Sus scrofa XP_005670706.1 myosin regulatory light chain 2, ventricular/cardiac muscle isoform isoform X1

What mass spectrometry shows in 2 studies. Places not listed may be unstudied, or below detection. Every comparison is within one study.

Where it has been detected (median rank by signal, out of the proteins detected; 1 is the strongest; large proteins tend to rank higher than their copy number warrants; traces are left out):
  heart — no. 11 of 1300 (2 studies, 9 to 13)
  skeletal muscle — no. 36 of 1800 (2 studies, 28 to 45)
  skeletal muscle (thigh) — no. 44 of 1700 (1 study)
  skeletal muscle (upper arm) — no. 61 of 1600 (1 study)
  biceps femoris muscle — no. 55 of 910 (1 study)
  triceps brachii muscle — no. 58 of 950 (1 study)